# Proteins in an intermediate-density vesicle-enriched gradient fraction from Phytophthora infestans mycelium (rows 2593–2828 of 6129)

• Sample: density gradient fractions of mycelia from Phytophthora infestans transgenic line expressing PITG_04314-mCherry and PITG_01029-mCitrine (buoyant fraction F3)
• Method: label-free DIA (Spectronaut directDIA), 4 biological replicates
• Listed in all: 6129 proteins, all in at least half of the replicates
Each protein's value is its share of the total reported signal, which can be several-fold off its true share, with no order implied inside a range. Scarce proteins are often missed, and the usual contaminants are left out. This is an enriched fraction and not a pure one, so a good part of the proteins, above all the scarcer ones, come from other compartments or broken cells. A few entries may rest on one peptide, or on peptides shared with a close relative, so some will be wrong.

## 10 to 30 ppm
• PITG_00056 (conserved hypothetical protein) [transcript=PITG_00056-t26_1]
• PITG_00254 (mitogen-activated protein kinase, putative) [transcript=PITG_00254-t26_1]
• PITG_00289 (glutamate carboxypeptidase, putative) [transcript=PITG_00289-t26_1]
• PITG_00293 (conserved hypothetical protein) [transcript=PITG_00293-t26_1]
• PITG_00448 (tRNA (cytosine-5-)-methyltransferase NSUN2, putative) [transcript=PITG_00448-t26_1]
• PITG_00450 (conserved hypothetical protein) [transcript=PITG_00450-t26_1]
• PITG_00562 (Mitochondrial Tricarboxylate Carrier (MTC) Family) [transcript=PITG_00562-t26_1]
• PITG_00717 (myosin-like protein) [transcript=PITG_00717-t26_1]
• PITG_00724 (conserved hypothetical protein) [transcript=PITG_00724-t26_1]
• PITG_00763 (conserved hypothetical protein) [transcript=PITG_00763-t26_1]
• PITG_00791 (DEAD/DEAH box RNA helicase, putative) [transcript=PITG_00791-t26_1]
• PITG_00960 (conserved hypothetical protein) [transcript=PITG_00960-t26_1]
• PITG_01049 (conserved hypothetical protein) [transcript=PITG_01049-t26_1]
• PITG_01076 (ATPase AFG2 protein) [transcript=PITG_01076-t26_1]
• PITG_01101 (aquaporin, putative) [transcript=PITG_01101-t26_1]
• PITG_01110 (12-oxophytodienoate reductase, putative) [transcript=PITG_01110-t26_1]
• PITG_01224 (conserved hypothetical protein) [transcript=PITG_01224-t26_1]
• PITG_01358 (conserved hypothetical protein) [transcript=PITG_01358-t26_1]
• PITG_01682 (conserved hypothetical protein) [transcript=PITG_01682-t26_1]
• PITG_01689 (hydroxyacylglutathione hydrolase, putative) [transcript=PITG_01689-t26_1]
• PITG_01711 (anthranilate synthase component I, putative) [transcript=PITG_01711-t26_1]
• PITG_01715 (conserved hypothetical protein) [transcript=PITG_01715-t26_1]
• PITG_01737 (DNA damage-binding protein, putative) [transcript=PITG_01737-t26_1]
• PITG_01738 (conserved hypothetical protein) [transcript=PITG_01738-t26_1]
• PITG_01788 (ubiquitin activating enzyme, E1 family, putative) [transcript=PITG_01788-t26_1]
• PITG_01851 (homogentisate 1,2-dioxygenase) [transcript=PITG_01851-t26_1]
• PITG_01919 (Mitochondrial Carrier (MC) Family) [transcript=PITG_01919-t26_1]
• PITG_01932 (conserved hypothetical protein) [transcript=PITG_01932-t26_1]
• PITG_02003 (conserved hypothetical protein) [transcript=PITG_02003-t26_1]
• PITG_02016 (integrator complex subunit, putative) [transcript=PITG_02016-t26_1]
• PITG_02047 (conserved hypothetical protein) [transcript=PITG_02047-t26_1]
• PITG_02106 (conserved hypothetical protein) [transcript=PITG_02106-t26_1]
• PITG_02115 (propionyl-CoA carboxylase beta chain, mitochondrial precursor) [transcript=PITG_02115-t26_1]
• PITG_02213 (serine protease family S10, putative) [transcript=PITG_02213-t26_1]
• PITG_02293 (conserved hypothetical protein) [transcript=PITG_02293-t26_1]
• PITG_02327 (conserved hypothetical protein) [transcript=PITG_02327-t26_1]
• PITG_02446 (cyclin-dependent kinase, putative) [transcript=PITG_02446-t26_1]
• PITG_02489 (conserved hypothetical protein) [transcript=PITG_02489-t26_1]
• PITG_02536 (U3 small nucleolar RNA-associated protein 18) [transcript=PITG_02536-t26_1]
• PITG_02634 (conserved hypothetical protein) [transcript=PITG_02634-t26_1]
• PITG_02661 (conserved hypothetical protein) [transcript=PITG_02661-t26_1]
• PITG_02725 (conserved hypothetical protein) [transcript=PITG_02725-t26_1]
• PITG_02744 (conserved hypothetical protein) [transcript=PITG_02744-t26_1]
• PITG_02754 (conserved hypothetical protein) [transcript=PITG_02754-t26_1]
• PITG_02769 (conserved hypothetical protein) [transcript=PITG_02769-t26_1]
• PITG_02846 (para-hydroxybenzoate-polyprenyltransferase, putative) [transcript=PITG_02846-t26_1]
• PITG_02974 (conserved hypothetical protein) [transcript=PITG_02974-t26_1]
• PITG_03012 (conserved hypothetical protein) [transcript=PITG_03012-t26_1]
• PITG_03142 (hsp90-like protein) [transcript=PITG_03142-t26_1]
• PITG_03229 (glutathione S-transferase, putative) [transcript=PITG_03229-t26_1]
• PITG_03373 (cell division protein ftsZ) [transcript=PITG_03373-t26_1]
• PITG_03417 (Mitochondrial Carrier (MC) Family) [transcript=PITG_03417-t26_1]
• PITG_03481 (conserved hypothetical protein) [transcript=PITG_03481-t26_1]
• PITG_03653 (protein phosphatase 2) [transcript=PITG_03653-t26_1]
• PITG_03841 (endomembrane protein 70-like protein, putative) [transcript=PITG_03841-t26_1]
• PITG_03924 (alcohol dehydrogenase, putative) [transcript=PITG_03924-t26_1]
• PITG_03969 (conserved hypothetical protein) [transcript=PITG_03969-t26_1]
• PITG_04002 (conserved hypothetical protein) [transcript=PITG_04002-t26_1]
• PITG_04269 (RXLR effector family protein, putative) [transcript=PITG_04269-t26_1]
• PITG_04524 (conserved hypothetical protein) [transcript=PITG_04524-t26_1]
• PITG_04570 (conserved hypothetical protein) [transcript=PITG_04570-t26_1]
• PITG_04601 (phosphoadenosine phosphosulfate reductase) [transcript=PITG_04601-t26_1]
• PITG_04812 (crinkler (CRN) family protein, putative) [transcript=PITG_04812-t26_1]
• PITG_04956 (conserved hypothetical protein) [transcript=PITG_04956-t26_1]
• PITG_05177 (conserved hypothetical protein) [transcript=PITG_05177-t26_1]
• PITG_05289 (conserved hypothetical protein) [transcript=PITG_05289-t26_1]
• PITG_05404 (conserved hypothetical protein) [transcript=PITG_05404-t26_1]
• PITG_05437 (Epi6-like protease inhibitor) [transcript=PITG_05437-t26_1]
• PITG_05445 (RNA 3'-terminal phosphate cyclase, putative) [transcript=PITG_05445-t26_1]
• PITG_05517 (regulatory-associated protein of mTOR) [transcript=PITG_05517-t26_1]
• PITG_05688 (splicing factor U2AF 35 kDa subunit) [transcript=PITG_05688-t26_1]
• PITG_05796 (ribosomal RNA-processing protein, putative) [transcript=PITG_05796-t26_1]
• PITG_05967 (conserved hypothetical protein) [transcript=PITG_05967-t26_1]
• PITG_06048 (eukaryotic initiation factor 4A-III, putative) [transcript=PITG_06048-t26_1]
• PITG_06171 (splicing factor 3B subunit 1) [transcript=PITG_06171-t26_1]
• PITG_06260 (dihydroxyacetone kinase, putative) [transcript=PITG_06260-t26_1]
• PITG_06274 (ubiquitin-specific protease, putative) [transcript=PITG_06274-t26_1]
• PITG_06380 (conserved hypothetical protein) [transcript=PITG_06380-t26_1]
• PITG_06383 (conserved hypothetical protein) [transcript=PITG_06383-t26_1]
• PITG_06478 (secreted RxLR effector peptide protein, putative) [transcript=PITG_06478-t26_1]
• PITG_06577 (conserved hypothetical protein) [transcript=PITG_06577-t26_1]
• PITG_06991 (FHA domain-interacting nucleolar phosphoprotein, putative) [transcript=PITG_06991-t26_1]
• PITG_07062 (aspartyl/glutamyl-tRNA(Asn/Gln) amidotransferase subunit B) [transcript=PITG_07062-t26_1]
• PITG_07093 (conserved hypothetical protein) [transcript=PITG_07093-t26_1]
• PITG_07110 (cleavage and polyadenylation specificity factor subunit 3) [transcript=PITG_07110-t26_1]
• PITG_07234 (ligatin, putative) [transcript=PITG_07234-t26_1]
• PITG_07239 (tartrate-resistant acid phosphatase type 5, putative) [transcript=PITG_07239-t26_1]
• PITG_07311 (DEAD/DEAH box RNA helicase, putative) [transcript=PITG_07311-t26_1]
• PITG_07349 (gamma-glutamyl hydrolase, putative) [transcript=PITG_07349-t26_1]
• PITG_07423 (conserved hypothetical protein) [transcript=PITG_07423-t26_1]
• PITG_07861 (carbohydrate-binding protein, putative) [transcript=PITG_07861-t26_1]
• PITG_07874 (DNA topoisomerase 2) [transcript=PITG_07874-t26_1]
• PITG_07965 (conserved hypothetical protein) [transcript=PITG_07965-t26_1]
• PITG_07988 (sulfatase-like protein) [transcript=PITG_07988-t26_1]
• PITG_08019 (conserved hypothetical protein) [transcript=PITG_08019-t26_1]
• PITG_08056 (carbohydrate esterase, putative) [transcript=PITG_08056-t26_1]
• PITG_08094 (inorganic pyrophosphatase) [transcript=PITG_08094-t26_1]
• PITG_08213 (carbohydrate-binding protein, putative) [transcript=PITG_08213-t26_1]
• PITG_08411 (conserved hypothetical protein) [transcript=PITG_08411-t26_1]
• PITG_08461 (conserved hypothetical protein) [transcript=PITG_08461-t26_1]
• PITG_08514 (conserved hypothetical protein) [transcript=PITG_08514-t26_1]
• PITG_08529 (conserved hypothetical protein) [transcript=PITG_08529-t26_1]
• PITG_08571 (Drug/Metabolite Transporter (DMT) Superfamily) [transcript=PITG_08571-t26_1]
• PITG_08601 (conserved hypothetical protein) [transcript=PITG_08601-t26_1]
• PITG_08611 (cell 5A endo-1,4-betaglucanase, putative) [transcript=PITG_08611-t26_1]
• PITG_08674 (conserved hypothetical protein) [transcript=PITG_08674-t26_1]
• PITG_08745 (conserved hypothetical protein) [transcript=PITG_08745-t26_1]
• PITG_08896 (conserved hypothetical protein) [transcript=PITG_08896-t26_1]
• PITG_08968 (protein kinase, putative) [transcript=PITG_08968-t26_1]
• PITG_09241 (conserved hypothetical protein) [transcript=PITG_09241-t26_1]
• PITG_09248 (Proton-dependent Oligopeptide Transporter (POT) Family) [transcript=PITG_09248-t26_1]
• PITG_09360 (conserved hypothetical protein) [transcript=PITG_09360-t26_1]
• PITG_09370 (conserved hypothetical protein) [transcript=PITG_09370-t26_1]
• PITG_09415 (ethanolamine kinase, putative) [transcript=PITG_09415-t26_1]
• PITG_09453 (conserved hypothetical protein) [transcript=PITG_09453-t26_1]
• PITG_09462 (conserved hypothetical protein) [transcript=PITG_09462-t26_1]
• PITG_09597 (conserved hypothetical protein) [transcript=PITG_09597-t26_1]
• PITG_09680 (conserved hypothetical protein) [transcript=PITG_09680-t26_1]
• PITG_09724 (conserved hypothetical protein) [transcript=PITG_09724-t26_1]
• PITG_09828 (U6 snRNA-associated Sm-like protein LSm3, putative) [transcript=PITG_09828-t26_1]
• PITG_09873 (pre-mRNA-splicing factor SPF27, putative) [transcript=PITG_09873-t26_1]
• PITG_09932 (translation initiation factor eIF-2B subunit epsilon, putative) [transcript=PITG_09932-t26_1]
• PITG_09942 (DEAD/DEAH box RNA helicase, putative) [transcript=PITG_09942-t26_1]
• PITG_10029 (hypothetical protein) [transcript=PITG_10029-t26_1]
• PITG_10134 (signal peptide peptidase-like, aspartyl protease family A22B, putative) [transcript=PITG_10134-t26_1]
• PITG_10416 (nuclear pore glycoprotein, putative) [transcript=PITG_10416-t26_1]
• PITG_10437 (acyl-CoA dehydrogenase/oxidase) [transcript=PITG_10437-t26_1]
• PITG_10452 (CAD protein) [transcript=PITG_10452-t26_1]
• PITG_10460 (conserved hypothetical protein) [transcript=PITG_10460-t26_1]
• PITG_10723 (conserved hypothetical protein) [transcript=PITG_10723-t26_1]
• PITG_10838 (dolichyl-P-Man:Man(7)GlcNAc(2)-PP-dolichyl- alpha-1,6-mannosyltransferase, putative) [transcript=PITG_10838-t26_1]
• PITG_10866 (spermidine synthase, putative) [transcript=PITG_10866-t26_1]
• PITG_10881 (kinesin-like protein) [transcript=PITG_10881-t26_1]
• PITG_11009 (conserved hypothetical protein) [transcript=PITG_11009-t26_1]
• PITG_11170 (histone-binding protein RBBP4) [transcript=PITG_11170-t26_1]
• PITG_11290 (solute carrier family, facilitated glucose transporter, putative) [transcript=PITG_11290-t26_1]
• PITG_11327 (Annexin (Annexin) Family) [transcript=PITG_11327-t26_1]
• PITG_11413 (conserved hypothetical protein) [transcript=PITG_11413-t26_1]
• PITG_11421 (conserved hypothetical protein) [transcript=PITG_11421-t26_1]
• PITG_11537 (mannosyl-oligosaccharide alpha-1,2-mannosidase, putative) [transcript=PITG_11537-t26_1]
• PITG_11563 (conserved hypothetical protein) [transcript=PITG_11563-t26_1]
• PITG_11890 (putative GPI-anchored serine-threonine rich hypothetical protein) [transcript=PITG_11890-t26_1]
• PITG_11906 (Proton-dependent Oligopeptide Transporter (POT) Family) [transcript=PITG_11906-t26_1]
• PITG_11997 (conserved hypothetical protein) [transcript=PITG_11997-t26_1]
• PITG_11999 (conserved hypothetical protein) [transcript=PITG_11999-t26_1]
• PITG_12057 (RXLR effector family protein, putative) [transcript=PITG_12057-t26_1]
• PITG_12120 (NPL4-like protein) [transcript=PITG_12120-t26_1]
• PITG_12165 (DEAD/DEAH box RNA helicase, putative) [transcript=PITG_12165-t26_1]
• PITG_12169 (polycomb-like protein) [transcript=PITG_12169-t26_1]
• PITG_12310 (conserved hypothetical protein) [transcript=PITG_12310-t26_1]
• PITG_12428 (conserved hypothetical protein) [transcript=PITG_12428-t26_1]
• PITG_12463 (cleavage induced conserved hypothetical protein) [transcript=PITG_12463-t26_1]
• PITG_12466 (Proton-dependent Oligopeptide Transporter (POT) Family) [transcript=PITG_12466-t26_1]
• PITG_12486 (conserved hypothetical protein) [transcript=PITG_12486-t26_1]
• PITG_12693 (conserved hypothetical protein) [transcript=PITG_12693-t26_1]
• PITG_12695 (conserved hypothetical protein) [transcript=PITG_12695-t26_1]
• PITG_12796 (short chain dehydrogenase, putative) [transcript=PITG_12796-t26_1]
• PITG_12837 (N-carbamoylputrescine amidase) [transcript=PITG_12837-t26_1]
• PITG_12980 (conserved hypothetical protein) [transcript=PITG_12980-t26_1]
• PITG_12984 (conserved hypothetical protein) [transcript=PITG_12984-t26_1]
• PITG_12988 (conserved hypothetical protein) [transcript=PITG_12988-t26_1]
• PITG_13006 (Major Facilitator Superfamily (MFS)) [transcript=PITG_13006-t26_1]
• PITG_13017 (ATP-dependent RNA helicase, putative) [transcript=PITG_13017-t26_1]
• PITG_13270 (palmitoyltransferase, putative) [transcript=PITG_13270-t26_1]
• PITG_13300 (RNA-binding protein NOB1) [transcript=PITG_13300-t26_1]
• PITG_13374 (conserved hypothetical protein) [transcript=PITG_13374-t26_1]
• PITG_13488 (serine protease family S08A, putative) [transcript=PITG_13488-t26_1]
• PITG_13622 (conserved hypothetical protein) [transcript=PITG_13622-t26_1]
• PITG_13669 (serine/threonine protein kinase) [transcript=PITG_13669-t26_1]
• PITG_13672 (conserved hypothetical protein) [transcript=PITG_13672-t26_1]
• PITG_13829 (conserved hypothetical protein) [transcript=PITG_13829-t26_1]
• PITG_13889 (4-coumarate-CoA ligase, putative) [transcript=PITG_13889-t26_1]
• PITG_14229 (mannose-1-phosphate guanyltransferase beta, putative) [transcript=PITG_14229-t26_1]
• PITG_14817 (conserved hypothetical protein) [transcript=PITG_14817-t26_1]
• PITG_14855 (conserved hypothetical protein) [transcript=PITG_14855-t26_1]
• PITG_14903 (conserved hypothetical protein) [transcript=PITG_14903-t26_1]
• PITG_14914 (conserved hypothetical protein) [transcript=PITG_14914-t26_1]
• PITG_14921 (conserved hypothetical protein) [transcript=PITG_14921-t26_1]
• PITG_14995 (conserved hypothetical protein) [transcript=PITG_14995-t26_1]
• PITG_15052 (conserved hypothetical protein) [transcript=PITG_15052-t26_1]
• PITG_15398 (conserved hypothetical protein) [transcript=PITG_15398-t26_1]
• PITG_15409 (conserved hypothetical protein) [transcript=PITG_15409-t26_1]
• PITG_15462 (GAF domain-containing protein) [transcript=PITG_15462-t26_1]
• PITG_15531 (glutathione S-transferase, putative) [transcript=PITG_15531-t26_1]
• PITG_15567 (conserved hypothetical protein) [transcript=PITG_15567-t26_1]
• PITG_15694 (dihydroorotase) [transcript=PITG_15694-t26_1]
• PITG_15749 (conserved hypothetical protein) [transcript=PITG_15749-t26_1]
• PITG_15818 (conserved hypothetical protein) [transcript=PITG_15818-t26_1]
• PITG_15900 (ATP-binding Cassette (ABC) Superfamily) [transcript=PITG_15900-t26_1]
• PITG_16076 (glyoxylate/hydroxypyruvate reductase A, putative) [transcript=PITG_16076-t26_1]
• PITG_16312 (vacuolar protein sorting-associated protein 53) [transcript=PITG_16312-t26_1]
• PITG_16318 (transmembrane protein, putative) [transcript=PITG_16318-t26_1]
• PITG_16344 (conserved hypothetical protein) [transcript=PITG_16344-t26_1]
• PITG_16446 (ribosomal protein S6 kinase, putative) [transcript=PITG_16446-t26_1]
• PITG_16490 (conserved hypothetical protein) [transcript=PITG_16490-t26_1]
• PITG_16598 (Crinkler (CRN) family protein) [transcript=PITG_16598-t26_1]
• PITG_16798 (phospholipase D) [transcript=PITG_16798-t26_1]
• PITG_16799 (inositol-3,4-bisphosphate 4-phosphatase, putative) [transcript=PITG_16799-t26_1]
• PITG_16814 (conserved hypothetical protein) [transcript=PITG_16814-t26_1]
• PITG_16854 (conserved hypothetical protein) [transcript=PITG_16854-t26_1]
• PITG_16918 (conserved hypothetical protein) [transcript=PITG_16918-t26_1]
• PITG_16959 (transglutaminase elicitor M81D) [transcript=PITG_16959-t26_1]
• PITG_17072 (U4/U6 small nuclear ribonucleoprotein Prp4, putative) [transcript=PITG_17072-t26_1]
• PITG_17243 (conserved hypothetical protein) [transcript=PITG_17243-t26_1]
• PITG_17254 (conserved hypothetical protein) [transcript=PITG_17254-t26_1]
• PITG_17273 (conserved hypothetical protein) [transcript=PITG_17273-t26_1]
• PITG_17312 (SUMO-activating enzyme (SAE), putative) [transcript=PITG_17312-t26_1]
• PITG_17383 (hsp70-like protein) [transcript=PITG_17383-t26_1]
• PITG_17531 (crinkler (CRN) family protein, putative) [transcript=PITG_17531-t26_1]
• PITG_17663 (conserved hypothetical protein) [transcript=PITG_17663-t26_1]
• PITG_17727 (conserved hypothetical protein) [transcript=PITG_17727-t26_1]
• PITG_17965 (conserved hypothetical protein) [transcript=PITG_17965-t26_1]
• PITG_17990 (cell division protein kinase, putative) [transcript=PITG_17990-t26_1]
• PITG_17995 (conserved hypothetical protein) [transcript=PITG_17995-t26_1]
• PITG_18378 (conserved hypothetical protein) [transcript=PITG_18378-t26_1]
• PITG_18417 (conserved hypothetical protein) [transcript=PITG_18417-t26_1]
• PITG_18458 (conserved hypothetical protein) [transcript=PITG_18458-t26_1]
• PITG_18912 (nonsense transcript regulator) [transcript=PITG_18912-t26_1]
• PITG_18974 (conserved hypothetical protein) [transcript=PITG_18974-t26_1]
• PITG_19257 (calcineurin-like phosphoesterase, putative) [transcript=PITG_19257-t26_1]
• PITG_19280 (ribosome biogenesis protein RLP24) [transcript=PITG_19280-t26_1]
• PITG_19532 (cleavage and polyadenylation specificity factor subunit, putative) [transcript=PITG_19532-t26_1]
• PITG_19606 (conserved hypothetical protein) [transcript=PITG_19606-t26_1]
• PITG_19690 (conserved hypothetical protein) [transcript=PITG_19690-t26_1]
• PITG_19767 (ATP-dependent Clp protease proteolytic subunit, putative) [transcript=PITG_19767-t26_1]
• PITG_19769 (conserved hypothetical protein) [transcript=PITG_19769-t26_1]
• PITG_20041 (conserved hypothetical protein) [transcript=PITG_20041-t26_1]
• PITG_20061 (conserved hypothetical protein) [transcript=PITG_20061-t26_1]
• PITG_20105 (putative methyltransferase, putative) [transcript=PITG_20105-t26_1]
• PITG_20281 (GTP-dependent nucleic acid-binding protein engD) [transcript=PITG_20281-t26_1]
• PITG_20346 (hypothetical protein) [transcript=PITG_20346-t26_1]
• PITG_20743 (nuclear transport factor, putative) [transcript=PITG_20743-t26_1]
• PITG_21026 (conserved hypothetical protein) [transcript=PITG_21026-t26_1]
• PITG_22434 (polyadenylate-binding protein, putative) [transcript=PITG_22434-t26_1]
• PITG_22848 (Crinkler (CRN) family protein) [transcript=PITG_22848-t26_1]
• PITG_23205 (4-nitrophenylphosphatase, putative) [transcript=PITG_23205-t26_1]